Sus scrofa Thimet oligopeptidase (THOP1)

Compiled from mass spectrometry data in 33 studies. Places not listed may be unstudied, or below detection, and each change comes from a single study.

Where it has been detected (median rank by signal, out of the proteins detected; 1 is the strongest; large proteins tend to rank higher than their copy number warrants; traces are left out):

  oocytes — #120 of 1700 (1 study)
  IPEC-J2 cells (Sus scrofa with Salmonella enterica) — #400 of 2100 (1 study)
  IPEC-J2 cells — #500 of 2000 (1 study)
  cerebral cortex — #740 of 4600 (1 study)
  peripheral blood mononuclear cells — #590 of 2800 (1 study)
  longissimus dorsi muscle — #900 of 5100 (1 study)
  caudate nucleus — #960 of 5100 (1 study)
  pancreatic ductal organoids — #1200 of 8300 (1 study)
  liver — #840 of 3700 (2 studies, 600 to 1100)
  fermented sausage (Sus scrofa with Lactococcus lactis) — #640 of 1900 (1 study)
  artery — #680 of 2100 (1 study)
  endometrium — #1100 of 5100 (1 study)
  anterior pituitary cells — #1200 of 6400 (1 study)
  retina — #420 of 610 (1 study)
  left atrium — #1300 of 5200 (1 study)
  right ventricle — #1300 of 5000 (1 study)
  airway leukocytes — #890 of 2400 (1 study)
  lung lower lobe — #1000 of 3200 (1 study)
  right atrium — #1300 of 5200 (1 study)
  kidney — #1100 of 3300 (1 study)
  adenohypophysis — #1000 of 2600 (1 study)
  left ventricle — #1400 of 5000 (1 study)
  heart left ventricle — #1200 of 3500 (1 study)
  lung — #1300 of 4200 (2 studies, 830 to 1800)
  lung upper lobe — #1100 of 2900 (1 study)
  skeletal muscle — #1000 of 2600 (2 studies, 650 to 1400)
  muscle satellite cells — #1100 of 2700 (1 study)
  pancreas — #1800 of 6500 (2 studies, 1500 to 2200)
  stomach pylorus — #1400 of 3000 (1 study)
  lung — #1700 of 4600 (1 study)
  liver — #1000 of 1500 (1 study)
  granulosa cells — #1600 of 3700 (2 studies, 1100 to 2200)
  heart — #1300 of 2000 (2 studies, 1200 to 1400)
  duodenum — #1800 of 3500 (1 study)
  cecum — #2100 of 3500 (1 study)
  distal colon — #2000 of 3200 (1 study)
  proximal colon — #2300 of 3500 (1 study)

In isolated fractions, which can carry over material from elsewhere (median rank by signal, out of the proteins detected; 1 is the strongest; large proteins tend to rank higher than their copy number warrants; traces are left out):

  kidney, cytosol — #440 of 1600 (1 study)

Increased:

  abdominal sepsis with early APRV vs sham laparotomy [blood plasma of female Yorkshire pigs depleted of abundant proteins, 36 h into the experiment]: 2.3-fold (n=4)